**Ubc – Polyubiquitin-C in Mus musculus**

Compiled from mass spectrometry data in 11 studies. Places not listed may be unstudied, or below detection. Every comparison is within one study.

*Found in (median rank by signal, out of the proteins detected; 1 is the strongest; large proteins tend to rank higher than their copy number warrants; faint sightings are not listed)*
Hepa 1-6 cells — no. 11 of 7800 (1 study)
Th17 cells — no. 21 of 3100 (1 study)
colon (Mus musculus with Citrobacter rodentium) — no. 44 of 4700 (1 study)
adipose tissue — no. 140 of 6500 (1 study)
feces (Mus musculus with microbial community) — no. 55 of 170 (1 study)
cortical GFP-negative cells — no. 2400 of 4700 (1 study)
T-cell blasts — no. 2400 of 4100 (1 study)

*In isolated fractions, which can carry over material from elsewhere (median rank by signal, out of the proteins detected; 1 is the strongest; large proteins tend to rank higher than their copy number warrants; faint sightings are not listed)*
pancreas, soluble fraction — no. 89 of 4000 (1 study)
liver, extracellular vesicles — no. 160 of 1400 (1 study)
testis, extracellular vesicles — no. 130 of 500 (1 study)
T-cell blasts, exosomes — no. 880 of 3100 (1 study)

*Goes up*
6-AN/Cys@ZIF-8 (24 h) vs untreated — mouse Hepa1-6 hepatoma cells — 3.4× (n=4)

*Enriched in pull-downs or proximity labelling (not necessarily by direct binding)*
gamma1-COP-ultraID pull-down vs Ago2-ultraID pull-down, mock-treated — streptavidin pull-downs from mouse P19 cells expressing gamma1-COP-ultraID vs streptavidin pull-downs from mouse P19 cells expressing ultraID-Ago2 — quantified only in gamma1-COP mock (n=3)

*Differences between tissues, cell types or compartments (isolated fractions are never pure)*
GFP-positive interneurons vs GFP-negative cells, both sham — Mus musculus — quantified only in GFP- sham (n=6)
exosomes vs parental cell lysate — Mus musculus T-cell blasts — 12× higher (n=3)